## Mus musculus Ubxn8 – UBX domain-containing protein 8

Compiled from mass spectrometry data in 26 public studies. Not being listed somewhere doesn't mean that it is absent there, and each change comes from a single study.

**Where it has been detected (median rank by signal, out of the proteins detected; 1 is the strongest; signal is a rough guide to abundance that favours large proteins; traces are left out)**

round spermatids | #1400 of 7000 (1 study)
spermatogonia | #2000 of 7300 (1 study)
right ventricle | #2000 of 4900 (1 study)
Th17 cells | #2400 of 6000 (1 study)
heart left ventricle | #2300 of 5100 (1 study)
pancreas | #3300 of 7900 (1 study)
kidney tubules | #3200 of 6600 (1 study)
embryonic stem cells | #3700 of 7300 (2 studies, 2200 to 5100)
kidney | #4400 of 11000 (1 study)
NIH-3T3 cells | #3800 of 6800 (1 study)
hepatocytes | #3300 of 5300 (2 studies, 2200 to 4500)
colon | #4600 of 8800 (1 study)
liver | #4000 of 6300 (8 studies, middle half 3500 to 5200)
embryonic fibroblasts | #5700 of 9000 (1 study)
striatum | #5900 of 8800 (1 study)
brain | #6500 of 9900 (1 study)

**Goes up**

activated vs naive — primary B cells from mouse lymph nodes — quantified only in Activated control (n=3)
wild-type C. rodentium-attached cells (6 dpi) vs uninfected — EpCAM+ colonic epithelial cells sorted from distal colon of C57BL/6 mice — 1.5x (n=3)
CRM12 C. rodentium-attached cells (6 dpi) vs uninfected — EpCAM+ colonic epithelial cells sorted from distal colon of C57BL/6 mice — 1.7x (n=3)
dTAG-V1 (24 h) vs DMSO — ZFP143-FKBP knock-in E14 mouse embryonic stem cells — 9.9x (n=4)
hepatocyte-specific Atg7 knockout vs control — cytoplasmic fraction of livers from 3-month-old C57BL/6 mice — 6.5x
zygotene vs leptotene spermatocytes — sorted male germ cells from mouse testis — 13x (n=3)
early diplotene vs late pachytene spermatocytes — sorted male germ cells from mouse testis — 2.9x (n=3)

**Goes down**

wild-type LSD1 rescue vs Lsd1 knockout — mouse CCE embryonic stem cells — 1.5x (n=4)
catalytic-mutant LSD1 (A540E/K662A) rescue vs Lsd1 knockout — mouse CCE embryonic stem cells — 1.3x (n=4)
hepatocyte Tsc1 knockout with RagA GTP vs wild type — livers of adult female mice after 24 h fasting — 1.3x (n=4)
chronic hypoxia vs standard chow diet (normoxia) — right ventricle of adult mice — 1.9x (n=4)

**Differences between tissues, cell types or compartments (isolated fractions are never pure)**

kidney vs brain — Mus musculus — 1.5x higher (n=2)